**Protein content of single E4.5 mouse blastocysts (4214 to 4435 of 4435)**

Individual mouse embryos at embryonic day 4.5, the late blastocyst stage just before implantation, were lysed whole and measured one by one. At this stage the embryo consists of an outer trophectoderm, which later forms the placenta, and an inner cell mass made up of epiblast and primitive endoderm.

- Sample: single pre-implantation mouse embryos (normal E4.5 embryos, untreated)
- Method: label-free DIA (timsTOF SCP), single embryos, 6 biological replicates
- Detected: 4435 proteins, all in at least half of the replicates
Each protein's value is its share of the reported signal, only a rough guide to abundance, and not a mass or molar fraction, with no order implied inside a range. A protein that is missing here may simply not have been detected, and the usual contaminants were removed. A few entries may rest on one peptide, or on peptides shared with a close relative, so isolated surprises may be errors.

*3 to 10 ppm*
Aar2 (Protein AAR2 homolog) [Q9D2V5]; Abcd3 (ATP-binding cassette sub-family D member 3) [P55096]; Ablim1 (Actin-binding LIM protein 1) [Q8K4G5]; Acad11 (Acyl-CoA dehydrogenase family member 11) [Q80XL6]; Acbd6 (Acyl-CoA-binding domain-containing protein 6) [Q9D061]; Acsl3 (Fatty acid CoA ligase Acsl3) [Q9CZW4]; Add3 (Gamma-adducin) [Q9QYB5]; Adissp (Adipose-secreted signaling protein) [F8WIU1]; Akap13 (A-kinase anchor protein 13) [E9Q394]; Aldh1b1 (Aldehyde dehydrogenase X, mitochondrial) [Q9CZS1]; Alkbh5 (RNA demethylase ALKBH5) [Q3TSG4]; Ankrd27 (Ankyrin repeat domain-containing protein 27) [Q3UMR0]; Ap3m1 (AP-3 complex subunit mu-1) [Q9JKC8]; Apbb1 (Amyloid beta precursor protein binding family B member 1) [Q9QXJ1]; Arfgap3 (ADP-ribosylation factor GTPase-activating protein 3) [Q9D8S3]; Arhgap10 (Rho GTPase-activating protein 10) [Q6Y5D8]; Arhgdib (Rho GDP-dissociation inhibitor 2) [Q61599]; Arln (Sarcoplasmic/endoplasmic reticulum calcium ATPase regulator ARLN) [Q99M08]; Ascc3 (Activating signal cointegrator 1 complex subunit 3) [E9PZJ8]; Atf2 (Cyclic AMP-dependent transcription factor ATF-2) [P16951]; Atg13 (Autophagy-related protein 13) [Q91YI1].
Avl9 (Late secretory pathway protein AVL9 homolog) [Q80U56]; Baiap2l1 (BAR/IMD domain-containing adapter protein 2-like 1) [Q9DBJ3]; Bbc3 (Bcl-2-binding component 3) [Q99ML1]; Bid (BH3-interacting domain death agonist) [P70444]; Borcs5 (BLOC-1-related complex subunit 5) [Q9D920]; Brd9 (Bromodomain-containing protein 9) [Q3UQU0]; Brpf3 (Bromodomain and PHD finger-containing protein 3) [B2KF05]; Cacnb3 (Voltage-dependent L-type calcium channel subunit beta-3) [P54285]; Card19 (Caspase recruitment domain-containing protein 19) [Q9D1I2]; Ccdc92 (Coiled-coil domain containing 92) [D6RJ58]; Ccnyl1 (Cyclin-Y-like protein 1) [D3YUJ3]; Cdca3 (Cell division cycle-associated protein 3) [Q99M54]; Chaf1b (Chromatin assembly factor 1 subunit B) [Q9D0N7]; Clp1 (Polyribonucleotide 5'-hydroxyl-kinase Clp1) [Q99LI9]; Cmas (N-acylneuraminate cytidylyltransferase) [Q99KK2]; Cnot9 (CCR4-NOT transcription complex subunit 9) [Q9JKY0]; Cpd (Carboxypeptidase D) [O89001]; Crxos (Homeobox protein Crxos) [Q3UL53]; Crybg1 (Crystallin beta-gamma domain containing 1) [A0A0G2JG52]; Cstf3 (Cleavage stimulation factor subunit 3) [Q99LI7]; Ctcf (Transcriptional repressor CTCF) [Q61164].
Ctdspl (CTD small phosphatase-like protein) [P58465]; Cyhr1 [Q9QXA1]; Ddhd2 (Triacylglycerol hydrolase DDHD2) [Q80Y98]; Ddx10 (Probable ATP-dependent RNA helicase DDX10) [Q80Y44]; Dhtkd1 (2-oxoadipate dehydrogenase complex component E1) [A2ATU0]; Dus1l (tRNA-dihydrouridine(16/17) synthase [NAD(P)(+)]-like) [Q8C2P3]; Dxo (Decapping and exoribonuclease protein) [O70348]; Elf2 (ETS-related transcription factor Elf-2) [Q9JHC9]; Elmo2 (Engulfment and cell motility protein 2) [Q8BHL5]; Elp5 (Elongator complex protein 5) [Q99L85]; Emsy (BRCA2-interacting transcriptional repressor EMSY) [Q8BMB0]; Ephb3 (Ephrin type-B receptor 3) [P54754]; Epop (Elongin BC and Polycomb repressive complex 2-associated protein) [Q7TNS8]; Ero1a (ERO1-like protein alpha) [Q8R180]; Exoc6b (Exocyst complex component 6B) [A6H5Z3]; Fars2 (Phenylalanine--tRNA ligase, mitochondrial) [Q99M01]; Fbxl8 (F-box/LRR-repeat protein 8) [Q8CIG9]; Fcho2 (F-BAR domain only protein 2) [Q3UQN2]; Fkbp6 (Inactive peptidyl-prolyl cis-trans isomerase FKBP6) [Q91XW8]; Fkbpl (FK506-binding protein-like) [O35450]; Flad1 (FAD synthase) [Q8R123].
Fnip1 (Folliculin-interacting protein 1) [Q68FD7]; Fsbp (Fibrinogen silencer-binding protein) [Q8BKE5]; Ftsj1 (tRNA (cytidine(32)/guanosine(34)-2'-O)-methyltransferase) [Q8CBC7]; Gnl3l (Guanine nucleotide-binding protein-like 3-like protein) [Q6PGG6]; Gorasp2 (Golgi reassembly-stacking protein 2) [Q99JX3]; Gstk1 (Glutathione S-transferase kappa 1) [Q9DCM2]; Gstz1 (Maleylacetoacetate isomerase) [Q9WVL0]; Gtf2a1 (Transcription initiation factor IIA subunit 1) [Q99PM3]; Hagh (Hydroxyacylglutathione hydrolase, mitochondrial) [Q99KB8]; Hbs1l (HBS1-like protein) [Q69ZS7]; Hdhd3 (Haloacid dehalogenase-like hydrolase domain-containing protein 3) [Q9CYW4]; Hira (Protein HIRA) [Q61666]; Hmgn1 (Non-histone chromosomal protein HMG-14) [P18608]; Hycc2 (Hyccin 2) [Q8C729]; Ifrd1 (Interferon-related developmental regulator 1) [P19182]; Ikbkg (NF-kappa-B essential modulator) [O88522]; Ing5 (Inhibitor of growth protein 5) [Q9D8Y8]; Ints9 (Integrator complex subunit 9) [Q8K114]; Iqgap2 (Ras GTPase-activating-like protein IQGAP2) [Q3UQ44]; Jagn1 (Protein jagunal homolog 1) [Q5XKN4]; Jcad (Junctional cadherin 5-associated protein) [Q5DTX6].
Jmjd6 (Bifunctional arginine demethylase and lysyl-hydroxylase JMJD6) [Q9ERI5]; Kank4 (KN motif and ankyrin repeat domain-containing protein 4) [Q6P9J5]; Kif20a (Kinesin-like protein KIF20A) [P97329]; Kmt2c (Histone-lysine N-methyltransferase 2C) [Q8BRH4]; Kyat1 (Kynurenine--oxoglutarate transaminase 1) [Q8BTY1]; Lpin3 (Phosphatidate phosphatase LPIN3) [Q99PI4]; Lurap1l (Leucine rich adaptor protein 1-like) [Q8K2P1]; Magea9 (MAGE family member A9) [Q8BQJ2]; Man1a2 (Mannosyl-oligosaccharide 1,2-alpha-mannosidase IB) [P39098]; Man2c1 (Alpha-mannosidase 2C1) [Q91W89]; Mblac1 (Metallo-beta-lactamase domain-containing protein 1) [Q8BWY4]; Mcu (Calcium uniporter protein, mitochondrial) [Q3UMR5]; Mecp2 (Methyl-CpG-binding protein 2) [Q9Z2D6]; Med24 (Mediator of RNA polymerase II transcription subunit 24) [Q99K74]; Med26 (Mediator of RNA polymerase II transcription subunit 26) [Q7TN02]; Mgst3 (Glutathione S-transferase 3, mitochondrial) [Q9CPU4]; Mideas (Mitotic deacetylase associated SANT domain protein) [E9Q2I4]; Mphosph8 (M-phase phosphoprotein 8) [Q3TYA6]; Mtx2 (Metaxin-2) [O88441]; Nabp1 (SOSS complex subunit B2) [Q8BGW5]; Nacc1 (Nucleus accumbens-associated protein 1) [Q7TSZ8].
Nbr1 (Next to BRCA1 gene 1 protein) [P97432]; Nectin2 (Nectin-2) [P32507]; Nemf (Ribosome quality control complex subunit NEMF) [Q8CCP0]; Nme6 (Nucleoside diphosphate kinase 6) [O88425]; Nmnat1 (Nicotinamide/nicotinic acid mononucleotide adenylyltransferase 1) [Q9EPA7]; Nnt (NAD(P) transhydrogenase, mitochondrial) [Q61941]; Nprl3 (GATOR1 complex protein NPRL3) [Q8VIJ8]; Ogfod1 (Prolyl 3-hydroxylase OGFOD1) [Q3U0K8]; Parva (Alpha-parvin) [Q9EPC1]; Pcif1 (mRNA (2'-O-methyladenosine-N(6)-)-methyltransferase) [P59114]; Pdcl (Phosducin-like protein) [Q9DBX2]; Pdlim2 (PDZ and LIM domain protein 2) [Q8R1G6]; Pdss2 (All trans-polyprenyl-diphosphate synthase PDSS2) [Q33DR3]; Pdzk1ip1 (PDZK1-interacting protein 1) [Q9CQH0]; Pfkfb2 (6-phosphofructo-2-kinase/fructose-2,6-bisphosphatase 2) [P70265]; Phf6 (PHD finger protein 6) [Q9D4J7]; Phip (PH-interacting protein) [Q8VDD9]; Plcg1 (1-phosphatidylinositol 4,5-bisphosphate phosphodiesterase gamma-1) [Q62077]; Plekhf1 (Pleckstrin homology domain-containing family F member 1) [Q3TB82]; Pola1 (DNA polymerase alpha catalytic subunit) [P33609]; Poli (DNA polymerase iota) [Q6R3M4].
Polr1a (DNA-directed RNA polymerase I subunit RPA1) [O35134]; Pop4 (Ribonuclease P protein subunit p29) [Q9CR08]; Prkag2 (5'-AMP-activated protein kinase subunit gamma-2) [Q91WG5]; Prp4k (Serine/threonine-protein kinase PRP4 homolog) [Q61136]; Psd4 (PH and SEC7 domain-containing protein 4) [Q8BLR5]; Psrc1 (Proline/serine-rich coiled-coil protein 1) [Q9D0P7]; Ptgfrn (Prostaglandin F2 receptor negative regulator) [Q9WV91]; Pum2 (Pumilio homolog 2) [Q80U58]; Pus3 (tRNA pseudouridine(38/39) synthase) [Q9JI38]; Pusl1 (tRNA pseudouridine synthase-like 1) [A2ADA5]; Pygo2 (Pygopus 2) [Q3V113]; Rab3gap2 (Rab3 GTPase-activating protein non-catalytic subunit) [Q8BMG7]; Rap2b (Ras-related protein Rap-2b) [P61226]; Rasa1 (Ras GTPase-activating protein 1) [E9PYG6]; Reep3 (Receptor expression-enhancing protein 3) [Q99KK1]; Rgs3 (Regulator of G-protein signaling 3) [Q9DC04]; Rint1 (RAD50-interacting protein 1) [Q8BZ36]; Rnf25 (E3 ubiquitin-protein ligase RNF25) [Q9QZR0]; Rps15 (Small ribosomal subunit protein uS19) [P62843]; Rptor (Regulatory-associated protein of mTOR) [Q8K4Q0]; S100a16 (Protein S100-A16) [Q9D708].
S100a9 (Protein S100-A9) [P31725]; S100g (Protein S100-G) [P97816]; Samhd1 (Deoxynucleoside triphosphate triphosphohydrolase SAMHD1) [Q60710]; Sec14l2 (SEC14-like protein 2) [Q99J08]; Sfr1 (Swi5-dependent recombination DNA repair protein 1 homolog) [Q8BP27]; Smchd1 (Structural maintenance of chromosomes flexible hinge domain-containing protein 1) [Q6P5D8]; Srp9 (Signal recognition particle 9 kDa protein) [P49962]; Ss18l2 (SS18-like protein 2) [Q9D174]; Stk11ip (Serine/threonine-protein kinase 11-interacting protein) [Q3TAA7]; Stt3a (Dolichyl-diphosphooligosaccharide--protein glycosyltransferase subunit STT3A) [P46978]; Stt3b (Dolichyl-diphosphooligosaccharide--protein glycosyltransferase subunit STT3B) [Q3TDQ1]; Stxbp3 (Syntaxin-binding protein 3) [Q60770]; Surf2 (Surfeit locus protein 2) [P09926]; Sympk (Symplekin) [Q80X82]; Terf2ip (Telomeric repeat-binding factor 2-interacting protein 1) [Q91VL8]; Tgif2 (Homeobox protein TGIF2) [Q8C0Y1]; Thap11 (THAP domain-containing protein 11) [Q9JJD0]; Timm17a (Mitochondrial import inner membrane translocase subunit Tim17-A) [Q9Z0V8]; Tmtc3 (Protein O-mannosyl-transferase TMTC3) [Q8BRH0]; Tomm7 (Mitochondrial import receptor subunit TOM7 homolog) [Q9D173]; Traf6 (TNF receptor-associated factor 6) [P70196].
Trdmt1 (tRNA (cytosine(38)-C(5))-methyltransferase) [O55055]; Trim23 (E3 ubiquitin-protein ligase TRIM23) [Q8BGX0]; Trip11 (Thyroid hormone receptor interactor 11) [E9Q512]; Ttc41 (Tetratricopeptide repeat protein 41) [Q692V3]; Tusc2 (Tumor suppressor candidate 2) [Q9WVF8]; Tut4 (Terminal uridylyltransferase 4) [B2RX14]; Unc119 (Protein unc-119 homolog A) [Q9Z2R6]; Unc80 (Protein unc-80 homolog) [Q8BLN6]; Usp39 (Ubiquitin carboxyl-terminal hydrolase 39) [Q3TIX9]; Utp15 (U3 small nucleolar RNA-associated protein 15 homolog) [Q8C7V3]; Vps39 (Vam6/Vps39-like protein) [Q8R5L3]; Wdr37 (WD repeat-containing protein 37) [Q8CBE3]; Whr1 (Winged helix repair factor 1) [Q9JHN8]; Xlr5c (X-linked lymphocyte-regulated protein 5C) [Q9JJR2]; Xpc (DNA repair protein complementing XP-C cells homolog) [P51612]; Ybx3 (Y-box-binding protein 3) [Q9JKB3]; Zcchc9 (Zinc finger CCHC domain-containing protein 9) [Q8R1J3]; Znf148 (Zinc finger protein 148) [Q61624]; Zscan26 (Zinc finger and SCAN domain-containing protein 26) [Q5RJ54]; Zw10 (Centromere/kinetochore protein zw10 homolog) [O54692].

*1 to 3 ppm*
2310022A10Rik (Uncharacterized protein C19orf47 homolog) [A0A087WRI8]; 5730455P16Rik [J3KMQ6]; Ank2 (Ankyrin-2) [Q8C8R3]; Atl3 (Atlastin-3) [Q91YH5]; Bpnt2 (Golgi-resident adenosine 3',5'-bisphosphate 3'-phosphatase) [Q80V26]; Cnot4 (CCR4-NOT transcription complex subunit 4) [Q8BT14]; Commd1 (COMM domain-containing protein 1) [Q8K4M5]; Dclk2 (Serine/threonine-protein kinase DCLK2) [Q6PGN3]; Dhx8 (ATP-dependent RNA helicase DHX8) [A2A4P0]; Dmac2 (Distal membrane-arm assembly complex protein 2) [Q9D7K5]; Klc3 (Kinesin light chain 3) [Q91W40]; Limch1 (LIM and calponin homology domains-containing protein 1) [Q3UH68]; Lrsam1 (E3 ubiquitin-protein ligase LRSAM1) [Q80ZI6]; Mafg (Transcription factor MafG) [O54790]; Med21 (Mediator of RNA polymerase II transcription subunit 21) [Q9CQ39]; Med4 (Mediator of RNA polymerase II transcription subunit 4) [Q9CQA5]; Mrps6 (Small ribosomal subunit protein bS6m) [P58064]; Msl2 (E3 ubiquitin-protein ligase MSL2) [Q69ZF8]; Myadm (Myeloid-associated differentiation marker) [O35682]; Npr2 (Atrial natriuretic peptide receptor 2) [Q6VVW5]; Oxnad1 (Oxidoreductase NAD-binding domain-containing protein 1) [Q8VE38]; Oxsm (3-oxoacyl-[acyl-carrier-protein] synthase, mitochondrial) [Q9D404]; Paxip1 (PAX-interacting protein 1) [Q6NZQ4]; Ppfia3 (Liprin-alpha-3) [P60469]; Rab3gap1 (Rab3 GTPase-activating protein catalytic subunit) [Q80UJ7]; Rgl2 (Ral guanine nucleotide dissociation stimulator-like 2) [Q61193].
Rogdi (Protein rogdi homolog) [Q3TDK6]; Setdb1 (Histone-lysine N-methyltransferase SETDB1) [O88974]; Sh3rf1 (E3 ubiquitin-protein ligase SH3RF1) [Q69ZI1]; Smarca2 (SWI/SNF-related matrix-associated actin-dependent regulator of chromatin subfamily A member 2) [Q6DIC0]; Tatdn3 (Putative deoxyribonuclease TATDN3) [Q3U1C6]; Tcea3 (Transcription elongation factor A protein 3) [P23881]; Tex19.1 (Testis-expressed protein 19.1) [Q99MV2]; Trim26 (Tripartite motif-containing protein 26) [Q99PN3].